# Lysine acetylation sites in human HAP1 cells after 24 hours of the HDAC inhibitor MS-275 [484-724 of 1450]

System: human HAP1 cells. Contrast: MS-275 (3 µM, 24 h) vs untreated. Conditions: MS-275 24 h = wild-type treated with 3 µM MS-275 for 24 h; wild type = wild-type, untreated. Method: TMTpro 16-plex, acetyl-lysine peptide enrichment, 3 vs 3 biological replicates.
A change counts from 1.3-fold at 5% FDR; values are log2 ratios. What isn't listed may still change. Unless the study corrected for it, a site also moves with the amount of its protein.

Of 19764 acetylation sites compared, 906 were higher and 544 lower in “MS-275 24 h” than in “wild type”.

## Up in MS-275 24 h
- MYC K338 – Myc proto-oncogene protein [P01106]; +0.9, 3/3 agree
- CUL4B K55 – Cullin-4B [Q13620]; +0.9, 3/3 agree
- RBBP6 K1030 – E3 ubiquitin-protein ligase RBBP6 [Q7Z6E9]; +0.9, 2/2 agree
- BCL7A K196 – B-cell CLL/lymphoma 7 protein family member A [Q4VC05]; +0.9, 3/3 agree
- SRCAP K3153 – Helicase SRCAP [Q6ZRS2]; +0.9, 2/2 agree
- ENY2 K5 – Transcription and mRNA export factor ENY2 [Q9NPA8]; +0.9, 2/2 agree
- FABP5 K34 – Fatty acid-binding protein 5 [Q01469]; +0.9, 3/3 agree
- POU5F1 K151 – POU domain, class 5, transcription factor 1 [Q01860]; +0.9, 3/3 agree
- FDXR K287 – NADPH:adrenodoxin oxidoreductase, mitochondrial [P22570]; +0.9, 2/2 agree
- BOD1L1 K2910 – Biorientation of chromosomes in cell division protein 1-like 1 [Q8NFC6]; +0.9, 3/3 agree
- ARID5B K482 – AT-rich interactive domain-containing protein 5B [Q14865]; +0.9, 2/2 agree
- FOXK1 K347 – Forkhead box protein K1 [P85037]; +0.8, 3/3 agree
- RBM20 K434 – RNA-binding protein 20 [Q5T481]; +0.8, 3/3 agree
- NOLC1 K197 – Nucleolar and coiled-body phosphoprotein 1 [Q14978]; +0.8, 3/3 agree
- CSRP1 K108 – Cysteine and glycine-rich protein 1 [P21291]; +0.8, 3/3 agree
- ZNF260 K189 – Zinc finger protein 260 [Q3ZCT1]; +0.8, 3/3 agree
- THYN1 K16 – Thymocyte nuclear protein 1 [Q9P016]; +0.8, 3/3 agree
- MYBL1 K206 – Myb-related protein A [P10243]; +0.8, 3/3 agree
- BOD1L1 K331 – Biorientation of chromosomes in cell division protein 1-like 1 [Q8NFC6]; +0.8, 2/2 agree
- MYBBP1A K1247 – Myb-binding protein 1A [Q9BQG0]; +0.8, 3/3 agree
- CCDC71 K291 – Coiled-coil domain-containing protein 71 [Q8IV32]; +0.8, 3/3 agree
- ATRX K773 – Transcriptional regulator ATRX [P46100]; +0.8, 3/3 agree
- CCN2 K282 – CCN family member 2 [P29279]; +0.8, 2/2 agree
- MYEF2 K577 – Myelin expression factor 2 [Q9P2K5]; +0.8, 2/2 agree
- PARP1 K505 – Poly [ADP-ribose] polymerase 1 [P09874]; +0.8, 3/3 agree
- ZNF335 K281 – Zinc finger protein 335 [Q9H4Z2]; +0.8, 2/2 agree
- MLLT1 K469 – Protein ENL [Q03111]; +0.8, 3/3 agree
- SOX2 K87 – Transcription factor SOX-2 [P48431]; +0.8, 3/3 agree
- MYC K290 – Myc proto-oncogene protein [P01106]; +0.8, 2/2 agree
- MED27 K145 – Mediator of RNA polymerase II transcription subunit 27 [Q6P2C8]; +0.8, 3/3 agree
- ZMYM2 K532 – Zinc finger MYM-type protein 2 [Q9UBW7]; +0.8, 3/3 agree
- UBN1 K596 – Ubinuclein-1 [Q9NPG3]; +0.8, 3/3 agree
- PPARGC1B K653 – Peroxisome proliferator-activated receptor gamma coactivator 1-beta [Q86YN6]; +0.8, 2/2 agree
- RO60 K216 – RNA-binding protein RO60 [P10155]; +0.8, 3/3 agree
- RAB3GAP2 K493 – Rab3 GTPase-activating protein non-catalytic subunit [Q9H2M9]; +0.8, 2/2 agree
- SMCHD1 K1798 – Structural maintenance of chromosomes flexible hinge domain-containing protein 1 [A6NHR9]; +0.8, 3/3 agree
- MLLT3 K324 – Protein AF-9 [P42568]; +0.8, 2/2 agree
- ETS1 K245 – Protein C-ets-1 [P14921]; +0.8, 3/3 agree
- SMARCA4 K1450 – SWI/SNF-related matrix-associated actin-dependent regulator of chromatin subfamily A member 4 [P51532]; +0.8, 3/3 agree
- KANSL1 K600 – KAT8 regulatory NSL complex subunit 1 [Q7Z3B3]; +0.8, 2/2 agree
- CCND1 K95 – G1/S-specific cyclin-D1 [P24385]; +0.8, 2/2 agree
- BCOR K1060 – BCL-6 corepressor [Q6W2J9]; +0.8, 2/2 agree
- H3-3A K24 – Histone H3.3 [P84243]; +0.8, 3/3 agree
- SERPINB9 K170 – Serpin B9 [P50453]; +0.8, 2/2 agree
- KIAA1958 K110 – Uncharacterized protein KIAA1958 [Q8N8K9]; +0.8, 3/3 agree
- DNMT1 K173 – DNA (cytosine-5)-methyltransferase 1 [P26358]; +0.8, 2/2 agree
- SUZ12 K732 – Polycomb protein SUZ12 [Q15022]; +0.8, 3/3 agree
- MLLT3 K296 – Protein AF-9 [P42568]; +0.8, 2/2 agree
- SOX2 K103 – Transcription factor SOX-2 [P48431]; +0.8, 2/2 agree
- PCLAF K24 – PCNA-associated factor [Q15004]; +0.8, 3/3 agree
- CFDP1 K230 – Craniofacial development protein 1 [Q9UEE9]; +0.8, 3/3 agree
- RBM15 K762 – RNA-binding protein 15 [Q96T37]; +0.8, 3/3 agree
- H1-2 K17 – Histone H1.2 [P16403]; +0.8, 3/3 agree
- NPAT K546 – Protein NPAT [Q14207]; +0.8, 3/3 agree
- DDX52 K276 – Probable ATP-dependent RNA helicase DDX52 [Q9Y2R4]; +0.8, 3/3 agree
- NUP153 K410 – Nuclear pore complex protein Nup153 [P49790]; +0.8, 3/3 agree
- DICER1 K1019 – Endoribonuclease Dicer [Q9UPY3]; +0.8, 3/3 agree
- JADE3 K371 – Protein Jade-3 [Q92613]; +0.8, 3/3 agree
- ZNF516 K907 – Zinc finger protein 516 [Q92618]; +0.8, 2/2 agree
- TMEM97 K130 – Sigma intracellular receptor 2 [Q5BJF2]; +0.8, 2/2 agree
- BRIX1 K17 – Ribosome biogenesis protein BRX1 homolog [Q8TDN6]; +0.8, 3/3 agree
- JMJD1C K1297 – Probable JmjC domain-containing histone demethylation protein 2C [Q15652]; +0.8, 3/3 agree
- DNAJB11 K47 – DnaJ homolog subfamily B member 11 [Q9UBS4]; +0.8, 2/2 agree
- PHIP K1399 – PH-interacting protein [Q8WWQ0]; +0.8, 3/3 agree
- TOP2A K1459 – DNA topoisomerase 2-alpha [P11388]; +0.8, 3/3 agree
- GSPT1 K208 – Eukaryotic peptide chain release factor GTP-binding subunit ERF3A [P15170]; +0.8, 3/3 agree
- BIRC6 K4757 – Dual E2 ubiquitin-conjugating enzyme/E3 ubiquitin-protein ligase BIRC6 [Q9NR09]; +0.8, 3/3 agree
- N4BP2L2 K133 – NEDD4-binding protein 2-like 2 [Q92802]; +0.8, 3/3 agree
- CRABP2 K83 – Cellular retinoic acid-binding protein 2 [P29373]; +0.8, 3/3 agree
- GOLPH3L K124 – Golgi phosphoprotein 3-like [Q9H4A5]; +0.8, 3/3 agree
- FBXL17 K211 – F-box/LRR-repeat protein 17 [Q9UF56]; +0.8, 3/3 agree
- SLC25A3 K206 – Solute carrier family 25 member 3 [Q00325]; +0.8, 3/3 agree
- FAM3C K57 – Protein FAM3C [Q92520]; +0.7, 2/2 agree
- RRP12 K14 – RRP12-like protein [Q5JTH9]; +0.7, 3/3 agree
- MPP2 K340 – MAGUK p55 subfamily member 2 [Q14168]; +0.7, 3/3 agree
- HERC5 K138 – E3 ISG15--protein ligase HERC5 [Q9UII4]; +0.7, 2/2 agree
- TOP2B K1327 – DNA topoisomerase 2-beta [Q02880]; +0.7, 2/2 agree
- DDX21 K110 – Nucleolar RNA helicase 2 [Q9NR30]; +0.7, 3/3 agree
- APMAP K141 – Adipocyte plasma membrane-associated protein [Q9HDC9]; +0.7, 2/2 agree
- MYC K163 – Myc proto-oncogene protein [P01106]; +0.7, 3/3 agree
- ACSL3 K679 – Fatty acid CoA ligase Acsl3 [O95573]; +0.7, 2/2 agree
- BLM K185 – RecQ-like DNA helicase BLM [P54132]; +0.7, 2/2 agree
- TOP1 K76 – DNA topoisomerase 1 [P11387]; +0.7, 3/3 agree
- ZNF852 K296 – Zinc finger protein 852 [Q6ZMS4]; +0.7, 3/3 agree
- TRMT5 K490 – tRNA (guanine(37)-N(1))-methyltransferase [Q32P41]; +0.7, 3/3 agree
- ECT2 K621 – Protein ECT2 [Q9H8V3]; +0.7, 3/3 agree
- SNX1 K237 – Sorting nexin-1 [Q13596]; +0.7, 3/3 agree
- SGO2 K521 – Shugoshin 2 [Q562F6]; +0.7, 2/2 agree
- ZMIZ1 K843 – Zinc finger MIZ domain-containing protein 1 [Q9ULJ6]; +0.7, 3/3 agree
- UGDH K490 – UDP-glucose 6-dehydrogenase [O60701]; +0.7, 3/3 agree
- UTRN K2560 – Utrophin [P46939]; +0.7, 2/2 agree
- SOX2 K58 – Transcription factor SOX-2 [P48431]; +0.7, 2/2 agree
- CSRP2 K112 – Cysteine and glycine-rich protein 2 [Q16527]; +0.7, 3/3 agree
- ITGA2 K261 – Integrin alpha-2 [P17301]; +0.7, 3/3 agree
- ACSL4 K426 – Long-chain-fatty-acid--CoA ligase 4 [O60488]; +0.7, 3/3 agree
- RBPJ K21 – Recombining binding protein suppressor of hairless [Q06330]; +0.7, 3/3 agree
- FLNA K874 – Filamin-A [P21333]; +0.7, 2/2 agree
- NOLC1 K76 – Nucleolar and coiled-body phosphoprotein 1 [Q14978]; +0.7, 3/3 agree
- SERPINB9 K313 – Serpin B9 [P50453]; +0.7, 3/3 agree
- KAT6A K90 – Histone acetyltransferase KAT6A [Q92794]; +0.7, 2/2 agree
- ASMTL K537 – Probable bifunctional dTTP/UTP pyrophosphatase/methyltransferase protein [O95671]; +0.7, 3/3 agree
- ZNF638 K1805 – Zinc finger protein 638 [Q14966]; +0.7, 2/2 agree
- BRD2 K345 – Bromodomain-containing protein 2 [P25440]; +0.7, 3/3 agree
- PUM3 K87 – Pumilio homolog 3 [Q15397]; +0.7, 3/3 agree
- BRD2 K358 – Bromodomain-containing protein 2 [P25440]; +0.7, 2/2 agree
- KMT2C K34 – Histone-lysine N-methyltransferase 2C [Q8NEZ4]; +0.7, 3/3 agree
- SLC25A17 K42 – Peroxisomal membrane protein PMP34 [O43808]; +0.7, 2/2 agree
- ZMYND8 K333 – MYND-type zinc finger-containing chromatin reader ZMYND8 [Q9ULU4]; +0.7, 3/3 agree
- ALCAM K318 – CD166 antigen [Q13740]; +0.7, 3/3 agree
- ATP5F1B K522 – ATP synthase F(1) complex subunit beta, mitochondrial [P06576]; +0.7, 3/3 agree
- MED13L K731 – Mediator of RNA polymerase II transcription subunit 13-like [Q71F56]; +0.7, 3/3 agree
- DDX31 K55 – Probable ATP-dependent RNA helicase DDX31 [F8WAJ0]; +0.7, 3/3 agree
- RIOX2 K20 – Ribosomal oxygenase 2 [Q8IUF8]; +0.7, 3/3 agree
- CORO1A K214 – Coronin-1A [P31146]; +0.7, 2/2 agree
- BCOR K392 – BCL-6 corepressor [Q6W2J9]; +0.7, 3/3 agree
- BRPF3 K442 – Bromodomain and PHD finger-containing protein 3 [Q9ULD4]; +0.7, 3/3 agree
- NUP153 K15 – Nuclear pore complex protein Nup153 [P49790]; +0.7, 2/2 agree
- NCL K70 – Nucleolin [P19338]; +0.7, 3/3 agree
- KRT8 K92 – Keratin, type II cytoskeletal 8 [P05787]; +0.7, 3/3 agree
- MED1 K1309 – Mediator of RNA polymerase II transcription subunit 1 [Q15648]; +0.7, 3/3 agree

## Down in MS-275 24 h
- GTF2I K160 – General transcription factor II-I [P78347]; -0.5, 3/3 agree
- ZNF883 K263 – Zinc finger protein 883 [P0CG24]; -0.5, 2/2 agree
- ANP32B K116 – Acidic leucine-rich nuclear phosphoprotein 32 family member B [Q92688]; -0.5, 3/3 agree
- PTMA K103 – Prothymosin alpha [P06454]; -0.5, 3/3 agree
- SRRM2 K130 – Serine/arginine repetitive matrix protein 2 [Q9UQ35]; -0.5, 2/2 agree
- KAT7 K277 – Histone acetyltransferase KAT7 [O95251]; -0.5, 3/3 agree
- ARID3B K113 – AT-rich interactive domain-containing protein 3B [Q8IVW6]; -0.5, 2/2 agree
- PAXBP1 K278 – PAX3- and PAX7-binding protein 1 [Q9Y5B6]; -0.5, 2/2 agree
- MED13 K461 – Mediator of RNA polymerase II transcription subunit 13 [Q9UHV7]; -0.5, 3/3 agree
- KDM3B K795 – Lysine-specific demethylase 3B [Q7LBC6]; -0.5, 2/2 agree
- MAML1 K463 – Mastermind-like protein 1 [Q92585]; -0.5, 3/3 agree
- ZNF281 K493 – Zinc finger protein 281 [Q9Y2X9]; -0.5, 3/3 agree
- NUMA1 K1121 – Nuclear mitotic apparatus protein 1 [Q14980]; -0.5, 3/3 agree
- PQBP1 K137 – Polyglutamine-binding protein 1 [O60828]; -0.5, 3/3 agree
- GTF2I K477 – General transcription factor II-I [P78347]; -0.5, 3/3 agree
- NUMA1 K1699 – Nuclear mitotic apparatus protein 1 [Q14980]; -0.5, 3/3 agree
- CFDP1 K187 – Craniofacial development protein 1 [Q9UEE9]; -0.5, 3/3 agree
- ARID1A K1811 – AT-rich interactive domain-containing protein 1A [O14497]; -0.5, 3/3 agree
- GTF2I K378 – General transcription factor II-I [P78347]; -0.5, 3/3 agree
- PHF19 K554 – PHD finger protein 19 [Q5T6S3]; -0.5, 3/3 agree
- NOSIP K289 – Nitric oxide synthase-interacting protein [Q9Y314]; -0.5, 3/3 agree
- PHF20L1 K824 – PHD finger protein 20-like protein 1 [A8MW92]; -0.5, 3/3 agree
- UBTF K71 – Nucleolar transcription factor 1 [P17480]; -0.5, 3/3 agree
- CASP8AP2 K1165 – CASP8-associated protein 2 [Q9UKL3]; -0.5, 2/2 agree
- VPS4B K53 – Vacuolar protein sorting-associated protein 4B [O75351]; -0.5, 2/2 agree
- SON K2108 – Protein SON [P18583]; -0.5, 3/3 agree
- BRD4 K1111 – Bromodomain-containing protein 4 [O60885]; -0.5, 3/3 agree
- ZMYM3 K357 – Zinc finger MYM-type protein 3 [Q14202]; -0.5, 2/2 agree
- KNL1 K1069 – Outer kinetochore KNL1 complex subunit KNL1 [Q8NG31]; -0.5, 2/2 agree
- NPM1 K141 – Nucleophosmin [P06748]; -0.5, 3/3 agree
- RBM17 K276 – Splicing factor 45 [Q96I25]; -0.5, 3/3 agree
- CASP8AP2 K1212 – CASP8-associated protein 2 [Q9UKL3]; -0.5, 3/3 agree
- ZC3H18 K766 – Zinc finger CCCH domain-containing protein 18 [Q86VM9]; -0.5, 3/3 agree
- MCRS1 K68 – Microspherule protein 1 [Q96EZ8]; -0.5, 2/2 agree
- KHSRP K109 – Far upstream element-binding protein 2 [Q92945]; -0.5, 3/3 agree
- RSF1 K645 – Remodeling and spacing factor 1 [Q96T23]; -0.5, 3/3 agree
- RBM33 K756 – RNA-binding protein 33 [Q96EV2]; -0.5, 3/3 agree
- C12orf57 K101 – Protein C10 [Q99622]; -0.5, 3/3 agree
- SPAG5 K483 – Sperm-associated antigen 5 [Q96R06]; -0.5, 2/2 agree
- MEPCE K163 – 7SK snRNA methylphosphate capping enzyme [Q7L2J0]; -0.5, 3/3 agree
- KMT2D K2078 – Histone-lysine N-methyltransferase 2D [O14686]; -0.5, 3/3 agree
- ZNF148 K342 – Zinc finger protein 148 [Q9UQR1]; -0.5, 3/3 agree
- KMT2D K2745 – Histone-lysine N-methyltransferase 2D [O14686]; -0.5, 3/3 agree
- NELFE K95 – Negative elongation factor E [P18615]; -0.5, 3/3 agree
- BRF1 K590 – Transcription factor IIIB 90 kDa subunit [Q92994]; -0.5, 3/3 agree
- UBAP2L K612 – Ubiquitin-associated protein 2-like [Q14157]; -0.5, 3/3 agree
- ARFGAP2 K253 – ADP-ribosylation factor GTPase-activating protein 2 [Q8N6H7]; -0.5, 3/3 agree
- ZC3H4 K1203 – Zinc finger CCCH domain-containing protein 4 [Q9UPT8]; -0.5, 3/3 agree
- ARID1A K1905 – AT-rich interactive domain-containing protein 1A [O14497]; -0.5, 3/3 agree
- CHMP5 K114 – Charged multivesicular body protein 5 [Q9NZZ3]; -0.5, 3/3 agree
- SPAG7 K173 – Sperm-associated antigen 7 [O75391]; -0.5, 2/2 agree
- ARL14EP K169 – ARL14 effector protein [Q8N8R7]; -0.5, 2/2 agree
- UBN1 K474 – Ubinuclein-1 [Q9NPG3]; -0.5, 3/3 agree
- ZC3H18 K635 – Zinc finger CCCH domain-containing protein 18 [Q86VM9]; -0.5, 3/3 agree
- ALMS1 K1008 – Centrosome-associated protein ALMS1 [Q8TCU4]; -0.5, 2/2 agree
- KMT2D K4432 – Histone-lysine N-methyltransferase 2D [O14686]; -0.5, 3/3 agree
- ALMS1 K1197 – Centrosome-associated protein ALMS1 [Q8TCU4]; -0.5, 3/3 agree
- KMT2D K3079 – Histone-lysine N-methyltransferase 2D [O14686]; -0.5, 3/3 agree
- CD2BP2 K333 – CD2 antigen cytoplasmic tail-binding protein 2 [O95400]; -0.5, 3/3 agree
- MYO10 K1677 – Unconventional myosin-X [Q9HD67]; -0.5, 2/2 agree
- XRCC5 K565 – X-ray repair cross-complementing protein 5 [P13010]; -0.5, 3/3 agree
- TET2 K542 – Methylcytosine dioxygenase TET2 [Q6N021]; -0.5, 3/3 agree
- MORF4L1 K103 – Mortality factor 4-like protein 1 [Q9UBU8]; -0.5, 2/2 agree
- RAI1 K802 – Retinoic acid-induced protein 1 [Q7Z5J4]; -0.5, 3/3 agree
- SRRM2 K1013 – Serine/arginine repetitive matrix protein 2 [Q9UQ35]; -0.5, 2/2 agree
- FUBP1 K76 – Far upstream element-binding protein 1 [Q96AE4]; -0.5, 3/3 agree
- GPX8 K64 – Probable glutathione peroxidase 8 [Q8TED1]; -0.5, 3/3 agree
- TMEM18 K82 – Transmembrane protein 18 [Q96B42]; -0.5, 2/2 agree
- FUBP1 K64 – Far upstream element-binding protein 1 [Q96AE4]; -0.5, 3/3 agree
- CRKL K189 – Crk-like protein [P46109]; -0.5, 3/3 agree
- DDX46 K903 – Probable ATP-dependent RNA helicase DDX46 [Q7L014]; -0.5, 3/3 agree
- N4BP2 K817 – NEDD4-binding protein 2 [Q86UW6]; -0.5, 3/3 agree
- ARID1A K1808 – AT-rich interactive domain-containing protein 1A [O14497]; -0.5, 3/3 agree
- ZMAT2 K123 – Zinc finger matrin-type protein 2 [Q96NC0]; -0.5, 2/2 agree
- ZBTB1 K271 – Zinc finger and BTB domain-containing protein 1 [Q9Y2K1]; -0.5, 2/2 agree
- TOPBP1 K283 – DNA topoisomerase 2-binding protein 1 [Q92547]; -0.5, 2/2 agree
- SUGP1 K123 – SURP and G-patch domain-containing protein 1 [Q8IWZ8]; -0.5, 2/2 agree
- EP300 K1001 – Histone acetyltransferase p300 [Q09472]; -0.5, 3/3 agree
- SON K16 – Protein SON [P18583]; -0.5, 2/2 agree
- MAML1 K138 – Mastermind-like protein 1 [Q92585]; -0.5, 3/3 agree
- CDK11B K225 – Cyclin-dependent kinase 11B [P21127]; -0.5, 3/3 agree
- EIF4ENIF1 K54 – Eukaryotic translation initiation factor 4E transporter [Q9NRA8]; -0.5, 2/2 agree
- WAPL K168 – Wings apart-like protein homolog [Q7Z5K2]; -0.5, 2/2 agree
- QSER1 K598 – Glutamine and serine-rich protein 1 [Q2KHR3]; -0.5, 2/2 agree
- ARFGAP2 K105 – ADP-ribosylation factor GTPase-activating protein 2 [Q8N6H7]; -0.5, 3/3 agree
- LIN52 K106 – Protein lin-52 homolog [Q52LA3]; -0.5, 3/3 agree
- GPATCH8 K621 – G patch domain-containing protein 8 [Q9UKJ3]; -0.5, 3/3 agree
- DDX46 K255 – Probable ATP-dependent RNA helicase DDX46 [Q7L014]; -0.5, 3/3 agree
- UIMC1 K382 – BRCA1-A complex subunit RAP80 [Q96RL1]; -0.5, 3/3 agree
- COX6B1 K85 – Cytochrome c oxidase subunit 6B1 [P14854]; -0.5, 3/3 agree
- RBM3 K84 – RNA-binding protein 3 [P98179]; -0.5, 3/3 agree
- TCEAL1 K94 – Transcription elongation factor A protein-like 1 [Q15170]; -0.5, 2/2 agree
- RAI1 K675 – Retinoic acid-induced protein 1 [Q7Z5J4]; -0.5, 3/3 agree
- PTMS K4 – Parathymosin [P20962]; -0.5, 3/3 agree
- CHMP4B K14 – Charged multivesicular body protein 4b [Q9H444]; -0.5, 3/3 agree
- KMT2D K4768 – Histone-lysine N-methyltransferase 2D [O14686]; -0.5, 2/2 agree
- GTF2I K494 – General transcription factor II-I [P78347]; -0.5, 3/3 agree
- ADNP K84 – Activity-dependent neuroprotector homeobox protein [Q9H2P0]; -0.5, 2/2 agree
- COL6A1 K134 – Collagen alpha-1(VI) chain [P12109]; -0.5, 3/3 agree
- ZNF618 K195 – Zinc finger protein 618 [Q5T7W0]; -0.5, 2/2 agree
- EFNB1 K59 – Ephrin-B1 [P98172]; -0.5, 2/2 agree
- USP34 K2134 – Ubiquitin carboxyl-terminal hydrolase 34 [Q70CQ2]; -0.5, 3/3 agree
- CDK12 K756 – Cyclin-dependent kinase 12 [Q9NYV4]; -0.5, 3/3 agree
- PQBP1 K116 – Polyglutamine-binding protein 1 [O60828]; -0.5, 3/3 agree
- NCL K63 – Nucleolin [P19338]; -0.5, 2/2 agree
- TFAP2C K440 – Transcription factor AP-2 gamma [Q92754]; -0.5, 3/3 agree
- PPP1CA K305 – Serine/threonine-protein phosphatase PP1-alpha catalytic subunit [P62136]; -0.5, 3/3 agree
- SRSF5 K181 – Serine/arginine-rich splicing factor 5 [Q13243]; -0.5, 3/3 agree
- DUS3L K31 – tRNA-dihydrouridine(47) synthase [NAD(P)(+)]-like [Q96G46]; -0.5, 2/2 agree
- BRD7 K389 – Bromodomain-containing protein 7 [Q9NPI1]; -0.5, 2/2 agree
- LSM14B K172 – Protein LSM14 homolog B [Q9BX40]; -0.5, 2/2 agree
- CENPF K1341 – Centromere protein F [P49454]; -0.5, 3/3 agree
- DHX38 K149 – Pre-mRNA-splicing factor ATP-dependent RNA helicase PRP16 [Q92620]; -0.5, 2/2 agree
- NSD2 K737 – Histone-lysine N-methyltransferase NSD2 [O96028]; -0.5, 3/3 agree
- WAC K486 – WW domain-containing adapter protein with coiled-coil [Q9BTA9]; -0.5, 3/3 agree
- KHSRP K87 – Far upstream element-binding protein 2 [Q92945]; -0.5, 3/3 agree
- TP53 K120 – Cellular tumor antigen p53 [P04637]; -0.5, 3/3 agree
- CCNF K766 – Cyclin-F [P41002]; -0.5, 3/3 agree
- SUMO2 K11 – Small ubiquitin-related modifier 2 [P61956]; -0.5, 3/3 agree
- SENP2 K351 – Sentrin-specific protease 2 [Q9HC62]; -0.5, 2/2 agree
- BEND3 K176 – BEN domain-containing protein 3 [Q5T5X7]; -0.5, 3/3 agree